Plasma membrane iron permease (fip1) in Schizosaccharomyces pombe [Q09919]

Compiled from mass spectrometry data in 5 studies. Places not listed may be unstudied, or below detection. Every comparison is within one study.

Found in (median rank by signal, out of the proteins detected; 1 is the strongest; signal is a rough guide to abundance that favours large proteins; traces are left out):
• cultured cells	rank 1300 of 2400 (3 studies, 820 to 1400)

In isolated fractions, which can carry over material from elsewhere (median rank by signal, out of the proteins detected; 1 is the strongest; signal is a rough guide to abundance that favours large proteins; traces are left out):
• cultured cells, culture medium	rank 90 of 2800 (1 study)

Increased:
• phosphate-free medium for 4 h vs before starvation — Schizosaccharomyces pombe whole-cell lysates — 2.5×
• phosphate-free medium for 8 h vs before starvation — Schizosaccharomyces pombe whole-cell lysates — 2.3×
• phosphate-free medium for 12 h vs before starvation — Schizosaccharomyces pombe whole-cell lysates — 2.4×

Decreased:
• thiamine (4 h, slp1 repression) vs 0 h — fission yeast p41-nmt1:slp1 cells grown in EMM — 1.6× (n=4)
• thiamine (5 h, slp1 repression) vs 0 h — fission yeast p41-nmt1:slp1 cells grown in EMM — 1.6× (n=4)
• thiamine (6 h, slp1 repression) vs 0 h — fission yeast p41-nmt1:slp1 cells grown in EMM — 1.9× (n=4)
• phosphate starvation for 12 h vs phosphate-replete medium — culture medium of Schizosaccharomyces pombe cells grown in defined synthetic medium for 12 h — 2.9× (n=3)